== Danio rerio endog (Endonuclease) ==

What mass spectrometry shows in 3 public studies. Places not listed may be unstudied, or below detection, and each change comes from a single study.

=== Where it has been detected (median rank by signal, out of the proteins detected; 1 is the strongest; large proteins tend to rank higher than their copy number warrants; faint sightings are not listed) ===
• PAC2 cells | rank 3100 of 6400 (1 study)
• ventricle | rank 3000 of 5000 (1 study)
• larval trunk | rank 3800 of 6800 (1 study)
• atrium | rank 3500 of 5300 (1 study)

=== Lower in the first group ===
• zebrafish PAC2 embryonic cell line cultured cells; day 14 (stationary phase) vs day 8 (exponential phase): 2.4x (n=4)
• zebrafish PAC2 embryonic cell line cultured cells; day 18 (early stationary phase) vs day 7 (mid-exponential phase): 3x (n=3)